Title: ftsH ATP-dependent zinc metalloprotease FtsH in Pseudomonas putida

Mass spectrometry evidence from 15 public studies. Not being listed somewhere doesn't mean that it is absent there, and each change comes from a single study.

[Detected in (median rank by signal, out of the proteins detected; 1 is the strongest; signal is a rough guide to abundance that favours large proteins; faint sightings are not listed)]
cultured cells	no. 380 of 2000 (14 studies, middle half 250 to 490)

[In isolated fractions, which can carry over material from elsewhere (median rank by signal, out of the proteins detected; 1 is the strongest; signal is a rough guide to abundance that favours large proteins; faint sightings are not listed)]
cultured cells, membranes	no. 150 of 2400 (1 study)

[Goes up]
2 g/L isoprenol vs glucose, in Pseudomonas putida KT2440 wild-type cells carrying plasmid pTE518: 1.7× (n=2)

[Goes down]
24 h vs 8 h in deepwell plates, in Pseudomonas putida KT2440 engineered strain 2595: 2.8× (n=3)
48 h vs 8 h in deepwell plates, in Pseudomonas putida KT2440 engineered strain 2595: 4.4× (n=3)
24 h vs 8 h in tubes, in Pseudomonas putida KT2440 engineered strain 2595: 1.7× (n=3)
48 h vs 8 h in tubes, in Pseudomonas putida KT2440 engineered strain 2595: 4× (n=3)